## PE O-18:1_19:1

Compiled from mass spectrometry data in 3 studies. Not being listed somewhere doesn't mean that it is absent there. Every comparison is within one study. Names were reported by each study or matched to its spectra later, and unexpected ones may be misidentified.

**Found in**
  whole body (Haemonchus contortus) [1 study]
  dorsolateral prefrontal cortex (Homo sapiens) [1 study]
  brain (Mesocricetus auratus) [1 study]